Title: Phenylacetylglycine

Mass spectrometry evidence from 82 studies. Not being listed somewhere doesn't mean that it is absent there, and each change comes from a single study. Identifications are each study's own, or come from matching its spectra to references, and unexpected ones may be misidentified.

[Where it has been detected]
- blood serum (Mus musculus) | 14 studies
- blood plasma (Mus musculus) | 8 studies
- urine (Homo sapiens) | 5 studies
- blood plasma (Homo sapiens) | 4 studies
- feces (Homo sapiens) | 3 studies
- feces (Mus musculus) | 3 studies
- liver (Rattus norvegicus) | 3 studies
- skeletal muscle (Bos taurus) | 2 studies
- lung (Mus musculus) | 2 studies
- urine (Mus musculus) | 2 studies
- urine (Mus musculus with Clostridium sporogenes) | 2 studies
- liver (Mus musculus) | 2 studies
- heart (Mus musculus) | 2 studies
- colon contents (Mus musculus) | 2 studies
- right ventricle (Rattus norvegicus) | 2 studies
- blood plasma (Rattus norvegicus) | 2 studies
- MDCK cells (Canis lupus familiaris) | 1 study
- cultured cells (Escherichia coli) | 1 study
- skin (Homo sapiens) | 1 study
- cord blood serum (Homo sapiens) | 1 study
- blood (Homo sapiens) | 1 study
- SNU-668 cells (Homo sapiens) | 1 study
- liver (Homo sapiens) | 1 study
- jejunum lumen (Homo sapiens) | 1 study
- melanoma xenograft tumor (Homo sapiens with Mus musculus) | 1 study
- intestinal lumen (Homo sapiens) | 1 study
- stool (Homo sapiens) | 1 study
- fallopian tube epithelial cells (Homo sapiens) | 1 study
- ovarian cancer cells (Homo sapiens) | 1 study
- amniotic fluid (Homo sapiens) | 1 study
- blood serum (Homo sapiens) | 1 study
- A549 cells (Homo sapiens) | 1 study
- clear cell renal cell carcinoma (Homo sapiens) | 1 study
- kidney (Homo sapiens) | 1 study
- mesenteric lymph node (Mus musculus) | 1 study
- kidney (Mus musculus) | 1 study
- brown adipose tissue (Mus musculus) | 1 study
- blood (Mus musculus) | 1 study
- kidney cortex (Mus musculus) | 1 study
- blood serum (Mus musculus with Bacteroides thetaiotaomicron with Collinsella aerofaciens with Eubacterium rectale with Parabacteroides distasonis with Edwardsiella tarda) | 1 study
- blood serum (Mus musculus with Bacteroides thetaiotaomicron with Collinsella aerofaciens with Eubacterium rectale with Parabacteroides distasonis with Edwardsiella tarda with Clostridium sporogenes) | 1 study
- blood serum (Mus musculus with Bacteroides thetaiotaomicron) | 1 study
- blood serum (Mus musculus with Clostridium sporogenes) | 1 study
- urine (Mus musculus with Bacteroides thetaiotaomicron with Collinsella aerofaciens with Eubacterium rectale with Parabacteroides distasonis with Edwardsiella tarda) | 1 study
- urine (Mus musculus with Bacteroides thetaiotaomicron with Collinsella aerofaciens with Eubacterium rectale with Parabacteroides distasonis with Edwardsiella tarda with Clostridium sporogenes) | 1 study
- urine (Mus musculus with Bacteroides thetaiotaomicron) | 1 study
- urine (Mus musculus with Citrobacter portucalensis) | 1 study
- blood serum (Mus musculus with Citrobacter portucalensis) | 1 study
- blood plasma (Mus musculus with Plasmodium chabaudi) | 1 study
- cecum (Mus musculus with Escherichia coli) | 1 study
- cecum (Mus musculus) | 1 study
- mesenchymal stem cells (Mus musculus) | 1 study
- cultured kidney cells (Mus musculus) | 1 study
- colon mucosa (Mus musculus) | 1 study
- stomach contents (Mus musculus) | 1 study
- proximal small intestine contents (Mus musculus) | 1 study
- mid small intestine contents (Mus musculus) | 1 study
- distal small intestine contents (Mus musculus) | 1 study
- cecal contents (Mus musculus) | 1 study
- bronchoalveolar lavage fluid (Mus musculus) | 1 study
- gastrocnemius muscle (Mus musculus) | 1 study
- CD4+ T cells (Mus musculus) | 1 study
- small cell lung cancer cells (Mus musculus) | 1 study
- feces (Rattus norvegicus) | 1 study
- gastrocnemius muscle (Rattus norvegicus) | 1 study
- heart (Rattus norvegicus) | 1 study
- kidney (Rattus norvegicus) | 1 study
- adrenal gland (Rattus norvegicus) | 1 study
- colon (Rattus norvegicus) | 1 study
- ovary (Rattus norvegicus) | 1 study
- lung (Rattus norvegicus) | 1 study
- small intestine (Rattus norvegicus) | 1 study
- brown adipose tissue (Rattus norvegicus) | 1 study
- white adipose tissue (Rattus norvegicus) | 1 study
- vena cava (Rattus norvegicus) | 1 study
- urine (Rattus norvegicus) | 1 study
- cerebral cortex (Rattus norvegicus) | 1 study
- feces (microbial community with Mus musculus) | 1 study
- feces (microbial community with Ovis aries) | 1 study
- feces (microbial community with Ursus arctos) | 1 study
- feces (microbial community with Ursus thibetanus) | 1 study

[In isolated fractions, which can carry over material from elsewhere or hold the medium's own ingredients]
- mesenchymal stem cells, cytosol (Mus musculus) | 1 study
- mesenchymal stem cells, mitochondria (Mus musculus) | 1 study
- seawater, dissolved organic matter (microbial community) | 1 study

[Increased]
- six-member bacterial community vs germ-free [serum of adult male Swiss Webster mice]: 1.8-fold (n=5)
- conventional microbiota vs germ-free [serum of adult male Swiss Webster mice]: 3.6-fold (n=3)
- 8% hypoxia for 2 days vs normoxia [serum of mice]: 2.4-fold (n=8)
- TgLC vs TgL mice after tamoxifen, both fed [serum of adult mice]: 5.3-fold (n=4)
- fasted vs fed in TgL mice after tamoxifen [serum of adult mice]: 4.4-fold (n=4)
- bleomycin (1 week) vs saline [bronchoalveolar lavage fluid of adult male C57BL/6 mice]: 2.1-fold (n=6)
- bleomycin (2 weeks) vs saline [bronchoalveolar lavage fluid of adult male C57BL/6 mice]: 6.4-fold (n=6)
- bleomycin (4 weeks) vs saline [bronchoalveolar lavage fluid of adult male C57BL/6 mice]: 2.4-fold (n=6)
- 24 h after C. difficile challenge vs before challenge [cecal content of cefoperazone-treated adult C57BL/6 mice]: 2.9-fold (n=7)
- 30 h after C. difficile challenge vs before challenge [cecal content of cefoperazone-treated adult C57BL/6 mice]: 16-fold (n=7)
- restraint stress (sampled immediately) vs naive [colonic mucosa of adult male germ-free C57BL/6J mice]: 2.7-fold (n=7)
- age 2 months vs birth [feces of infants and young children]: 2-fold (n=40)
- age 6 months vs birth [feces of infants and young children]: 4.6-fold (n=40)
- age 24 months vs birth [feces of infants and young children]: 8.8-fold (n=40)
- LCT-MCT ketogenic diet vs control diet [A375 human melanoma xenograft tumors in mice]: 2.6-fold (n=10)
- ASCL1-high neuroendocrine floaters vs ASCL1-low non-neuroendocrine stickers [small cell lung cancer cells derived from Rb1/Trp53 floxed (RP) mouse tumours]: 4.9-fold (n=10)
- conventional microbiota vs germ-free [urine of adult male Swiss Webster mice]: 2-fold (n=3)

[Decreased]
- doxycycline (endogenous NRF2 knockdown, full-length NRF2 rescue) vs no doxycycline [human A549 lung cancer cells with doxycycline-inducible NRF2 shRNA and shRNA-resistant full-length NRF2]: 1.6-fold (n=4)
- A-485 vs DMSO, both with doxycycline [human A549 lung cancer cells with doxycycline-inducible NRF2 shRNA and luciferase control]: 1.5-fold (n=4)
- long-chain triglyceride ketogenic diet vs control diet [plasma of mice bearing WM3311 human melanoma xenografts]: 3-fold (n=10)
- LCT-MCT ketogenic diet vs control diet [plasma of mice bearing WM3311 human melanoma xenografts]: 2.9-fold (n=10)
- vancomycin vs no antibiotic, both on high-fat diet [cardiac puncture plasma of male C57BL/6J mice]: 5.5-fold (n=7)
- vancomycin vs no antibiotic, both on high-fat diet [portal vein plasma of male C57BL/6J mice]: 6.7-fold (n=7)
- antibiotic cocktail vs normal drinking water, both exposed to air [serum of adult male C57BL/6J mice]: 2.3-fold (n=7)
- STZ plus high-fat diet (STAM) vs control at 4 weeks of age [serum of male C57BL/6 STAM-model mice at 4 weeks of age]: 4-fold (n=5)
- amoxicillin vs vehicle [luminal contents of the distal small intestine of C57BL/6 mice]: 2.8-fold (n=6)
- intermittent fasting vs ad libitum feeding, in wild-type mice [liver of adult mice]: 1.7-fold (n=4)
- antibiotics vs control water, both in air [lung tissue of adult male C57BL/6J mice]: 1.9-fold (n=7)
- Exoc5 knockdown vs control [canine MDCK kidney cells]: 3.2-fold (n=6)
- hypoxia vs normoxia [bone marrow mesenchymal stem cells from mouse, commercially obtained, cultured]: 2.7-fold (n=4)
- hypoxia vs normoxia [mitochondrial fraction of mouse bone marrow mesenchymal stem cells, cultured]: 2.7-fold (n=4)
- SC144 vs vehicle, both in monocrotaline rats [right ventricular free wall of adult male rats]: 2-fold (n=10)